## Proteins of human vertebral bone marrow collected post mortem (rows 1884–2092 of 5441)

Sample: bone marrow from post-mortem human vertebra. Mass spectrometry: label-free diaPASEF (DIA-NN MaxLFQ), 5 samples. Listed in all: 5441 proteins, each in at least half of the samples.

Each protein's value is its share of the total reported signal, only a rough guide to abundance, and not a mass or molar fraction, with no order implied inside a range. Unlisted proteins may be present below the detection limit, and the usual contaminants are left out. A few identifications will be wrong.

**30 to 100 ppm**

| symbol | description |
| --- | --- |
| ABCB7 | Iron-sulfur clusters transporter ABCB7, mitochondrial |
| ACO1 | Cytoplasmic aconitate hydratase |
| ACOT8 | Acyl-coenzyme A thioesterase 8 |
| ACOT9 | Acyl-coenzyme A thioesterase 9, mitochondrial |
| ACP2 | Lysosomal acid phosphatase |
| ACTR3 | Actin-related protein 3 |
| ADAM10 | Disintegrin and metalloproteinase domain-containing protein 10 |
| ADH1B | All-trans-retinol dehydrogenase [NAD(+)] ADH1B |
| AFM | Afamin |
| AHCYL1/AHCYL2 | S-adenosylhomocysteine hydrolase-like protein 1 |
| AKT1 | RAC-alpha serine/threonine-protein kinase |
| ALDH9A1 | 4-trimethylaminobutyraldehyde dehydrogenase |
| AMPD2 | AMP deaminase 2 |
| AOAH | Acyloxyacyl hydrolase |
| AP1S2 | AP-1 complex subunit sigma-2 |
| APOBR | Apolipoprotein B receptor |
| ARHGAP30 | Rho GTPase-activating protein 30 |
| ATP13A1 | Endoplasmic reticulum transmembrane helix translocase |
| ATP5F1E/ATP5F1EP2 | ATP synthase F(1) complex subunit epsilon, mitochondrial |
| ATP5PD | ATP synthase peripheral stalk subunit d, mitochondrial |
| ATP6V0D1 | V-type proton ATPase subunit d 1 |
| B4GALT5 | Beta-1,4-galactosyltransferase 5 |
| BAZ1B | Tyrosine-protein kinase BAZ1B |
| BCAP31 | B-cell receptor-associated protein 31 |
| BPNT1 | 3'(2'),5'-bisphosphate nucleotidase 1 |
| BZW2 | eIF5-mimic protein 1 |
| C1S | Complement C1s subcomponent |
| CALU | Calumenin |
| CAND1 | Cullin-associated NEDD8-dissociated protein 1 |
| CASP1 | Caspase-1 |
| CD5L | CD5 antigen-like |
| CDK17 | Cyclin-dependent kinase 17 |
| CELF1 | CUGBP Elav-like family member 1 |
| CFB | Complement factor B |
| CHMP1A | Charged multivesicular body protein 1a |
| CISD2 | CDGSH iron-sulfur domain-containing protein 2 |
| CKAP2 | Cytoskeleton-associated protein 2 |
| CKAP5 | Cytoskeleton-associated protein 5 |
| CKM | Creatine kinase M-type |
| CLIC2 | Chloride intracellular channel protein 2 |
| CMAS | N-acylneuraminate cytidylyltransferase |
| COL18A1 | Collagen alpha-1(XVIII) chain |
| COMMD3 | COMM domain-containing protein 3 |
| COMMD9 | COMM domain-containing protein 9 |
| CRYZ | Quinone oxidoreductase |
| CTHRC1 | Collagen triple helix repeat-containing protein 1 |
| CUL4A | Cullin-4A |
| CYP4F8/CYP4F3 | Cytochrome P450 4F8 |
| DBR1 | Lariat debranching enzyme |
| DCAF7 | DDB1- and CUL4-associated factor 7 |
| DCAKD | Dephospho-CoA kinase domain-containing protein |
| DDX24 | ATP-dependent RNA helicase DDX24 |
| DDX39B | Spliceosome RNA helicase DDX39B |
| DFFA | DNA fragmentation factor subunit alpha |
| DMD | Dystrophin |
| DNAJA2 | DnaJ homolog subfamily A member 2 |
| DNAJC9 | DnaJ homolog subfamily C member 9 |
| DNPEP | Aspartyl aminopeptidase |
| DYRK1A | Dual specificity tyrosine-phosphorylation-regulated kinase 1A |
| EARS2 | Nondiscriminating glutamyl-tRNA synthetase EARS2, mitochondrial |
| EEF1E1 | Eukaryotic translation elongation factor 1 epsilon-1 |
| EIF2AK1 | Eukaryotic translation initiation factor 2-alpha kinase 1 |
| EIF3G | Eukaryotic translation initiation factor 3 subunit G |
| EIF6 | Eukaryotic translation initiation factor 6 |
| ELOB | Elongin-B |
| EMC1 | ER membrane protein complex subunit 1 |
| EPB41L3 | Band 4.1-like protein 3 |
| EXOC2 | Exocyst complex component 2 |
| EXOC4 | Exocyst complex component 4 |
| F9 | Coagulation factor IX |
| FAHD1 | Oxaloacetate tautomerase FAHD1, mitochondrial |
| FARSA | Phenylalanine--tRNA ligase alpha subunit |
| FCAR | Immunoglobulin alpha Fc receptor |
| FCGR3B/FCGR3A | Low affinity immunoglobulin gamma Fc region receptor III-B |
| FH | Fumarate hydratase, mitochondrial |
| FOLR2 | Folate receptor beta |
| GBF1 | Golgi-specific brefeldin A-resistance guanine nucleotide exchange factor 1 |
| GEMIN5 | Gem-associated protein 5 |
| GFPT1 | Glutamine--fructose-6-phosphate aminotransferase [isomerizing] 1 |
| GMPPA | Mannose-1-phosphate guanylyltransferase regulatory subunit alpha |
| GNA13 | Guanine nucleotide-binding protein subunit alpha-13 |
| GPX7 | Glutathione peroxidase 7 |
| GRK6 | G protein-coupled receptor kinase 6 |
| GSDMD | Gasdermin-D |
| GZMA | Granzyme A |
| HAUS1 | HAUS augmin-like complex subunit 1 |
| HBQ1 | Hemoglobin subunit theta-1 |
| HCCS | Holocytochrome c-type synthase |
| HDGFL2 | Hepatoma-derived growth factor-related protein 2 |
| HDHD5 | Haloacid dehalogenase-like hydrolase domain-containing 5 |
| HSPH1 | Heat shock protein 105 kDa |
| IGFBP5 | Insulin-like growth factor-binding protein 5 |
| IGLV3-21 | Immunoglobulin lambda variable 3-21 |
| IL16 | Pro-interleukin-16 |
| ILF2 | Interleukin enhancer-binding factor 2 |
| IPO5 | Importin-5 |
| IPO7 | Importin-7 |
| IRAK4 | Interleukin-1 receptor-associated kinase 4 |
| IST1 | IST1 homolog |
| KEL | Kell blood group glycoprotein |
| KIAA0930 | Uncharacterized protein KIAA0930 |
| KIF15 | Kinesin-like protein KIF15 |
| KIF2C | Kinesin-like protein KIF2C |
| KPNA2 | Importin subunit alpha-1 |
| LARP4B | La-related protein 4B |
| LARS2 | Leucine--tRNA ligase, mitochondrial |
| LGALS3BP | Galectin-3-binding protein |
| LIG3 | DNA ligase 3 |
| LUM | Lumican |
| M6PR | Cation-dependent mannose-6-phosphate receptor |
| MAP3K4 | Mitogen-activated protein kinase kinase kinase 4 |
| MAP3K5 | Mitogen-activated protein kinase kinase kinase 5 |
| MARK3 | MAP/microtubule affinity-regulating kinase 3 |
| MCCC1 | Methylcrotonoyl-CoA carboxylase subunit alpha, mitochondrial |
| MDN1 | Midasin |
| MFN2 | Mitofusin-2 |
| MORC4 | MORC family CW-type zinc finger protein 4 |
| MRPL24 | Large ribosomal subunit protein uL24m |
| MTMR6 | Phosphatidylinositol-3,5-bisphosphate 3-phosphatase MTMR6 |
| MYG1 | MYG1 exonuclease |
| MYH10 | Myosin-10 |
| NARS2 | Asparaginyl-tRNA synthetase |
| NCAPH | Condensin complex subunit 2 |
| NDST2 | Bifunctional heparan sulfate N-deacetylase/N-sulfotransferase 2 |
| NIT1 | Deaminated glutathione amidase |
| NUB1 | NEDD8 ultimate buster 1 |
| NUDC | Nuclear migration protein nudC |
| NUDT4 | Diphosphoinositol polyphosphate phosphohydrolase 2 |
| NUP88 | Nuclear pore complex protein Nup88 |
| NUP98 | Nuclear pore complex protein Nup98-Nup96 |
| OTULINL | Inactive ubiquitin thioesterase OTULINL |
| OXA1L | Mitochondrial inner membrane protein OXA1L |
| PAAF1 | Proteasomal ATPase-associated factor 1 |
| PAXBP1 | PAX3- and PAX7-binding protein 1 |
| PBRM1 | Protein polybromo-1 |
| PCK2 | Phosphoenolpyruvate carboxykinase [GTP], mitochondrial |
| PDCD11 | Protein RRP5 homolog |
| PEPD | Xaa-Pro dipeptidase |
| PICALM | Phosphatidylinositol-binding clathrin assembly protein |
| PIK3CD | Phosphatidylinositol 4,5-bisphosphate 3-kinase catalytic subunit delta isoform |
| PIP4K2A | Phosphatidylinositol 5-phosphate 4-kinase type-2 alpha |
| PNPT1 | Polyribonucleotide nucleotidyltransferase 1, mitochondrial |
| PPID | Peptidyl-prolyl cis-trans isomerase D |
| PPP3CA | Protein phosphatase 3 catalytic subunit alpha |
| PPP6R1 | Serine/threonine-protein phosphatase 6 regulatory subunit 1 |
| PREX1 | Phosphatidylinositol 3,4,5-trisphosphate-dependent Rac exchanger 1 protein |
| PTPN11 | Tyrosine-protein phosphatase non-receptor type 11 |
| PTPN23 | Tyrosine-protein phosphatase non-receptor type 23 |
| PTPN7 | Tyrosine-protein phosphatase non-receptor type 7 |
| PTPRJ | Receptor-type tyrosine-protein phosphatase eta |
| PTRHD1 | Putative peptidyl-tRNA hydrolase PTRHD1 |
| PUS1 | Pseudouridylate synthase 1 homolog |
| QSOX1 | Sulfhydryl oxidase 1 |
| RAB3GAP2 | Rab3 GTPase-activating protein non-catalytic subunit |
| RAB9A | Ras-related protein Rab-9A |
| RAC1 | Ras-related C3 botulinum toxin substrate 1 |
| RANBP9 | Ran-binding protein 9 |
| RANGAP1 | Ran GTPase-activating protein 1 |
| RASSF2 | Ras association domain-containing protein 2 |
| RDH14 | Retinol dehydrogenase 14 |
| RING1 | E3 ubiquitin-protein ligase RING1 |
| RNF123 | E3 ubiquitin-protein ligase RNF123 |
| RPLP2 | Large ribosomal subunit protein P2 |
| SDHB | Succinate dehydrogenase [ubiquinone] iron-sulfur subunit, mitochondrial |
| SEC23IP | SEC23-interacting protein |
| SERPINA4 | Kallistatin |
| SERPINF2 | Alpha-2-antiplasmin |
| SETDB1 | Histone-lysine N-methyltransferase SETDB1 |
| SIGMAR1 | Sigma non-opioid intracellular receptor 1 |
| SLC25A6 | ADP/ATP translocase 3 |
| SLC44A1 | Choline transporter-like protein 1 |
| SMARCD2 | SWI/SNF-related matrix-associated actin-dependent regulator of chromatin subfamily D member 2 |
| SNAPIN | SNARE-associated protein Snapin |
| SNRPB2 | U2 small nuclear ribonucleoprotein B'' |
| SNX27 | Sorting nexin-27 |
| SPI1 | Transcription factor PU.1 |
| STAG2 | Cohesin subunit SA-2 |
| STK10 | Serine/threonine-protein kinase 10 |
| STOML2 | Stomatin-like protein 2, mitochondrial |
| SYNE2 | Nesprin-2 |
| SYNGR2 | Synaptogyrin-2 |
| TAF15 | TATA-binding protein-associated factor 2N |
| TAPBP | Tapasin |
| TBC1D15 | TBC1 domain family member 15 |
| TBCB | Tubulin-folding cofactor B |
| TCN1 | Transcobalamin-1 |
| TELO2 | Telomere length regulation protein TEL2 homolog |
| TEX10 | Testis-expressed protein 10 |
| TFAM | Transcription factor A, mitochondrial |
| TIAL1 | Nucleolysin TIAR |
| TMED5 | Transmembrane emp24 domain-containing protein 5 |
| TMSB4X | Thymosin beta-4 |
| TNC | Tenascin |
| TNPO3 | Transportin-3 |
| TPM4 | Tropomyosin alpha-4 chain |
| TPSB2/TPSAB1 | Tryptase beta-2 |
| TRIM22 | E3 ubiquitin-protein ligase TRIM22 |
| TUBG1 | Tubulin gamma-1 chain |
| TYMP | Thymidine phosphorylase |
| UBE2L3 | Ubiquitin-conjugating enzyme E2 L3 |
| UQCR10 | Cytochrome b-c1 complex subunit 9 |
| UQCRFS1 | Cytochrome b-c1 complex subunit Rieske, mitochondrial |
| USP4 | Ubiquitin carboxyl-terminal hydrolase 4 |
| VAMP5 | Vesicle-associated membrane protein 5 |
| VPS33A | Vacuolar protein sorting-associated protein 33A |
| VPS45 | Vacuolar protein sorting-associated protein 45 |
| VRK3 | Serine/threonine-protein kinase VRK3 |
| ZC3H13 | Zinc finger CCCH domain-containing protein 13 |
| ZNF22 | Zinc finger protein 22 |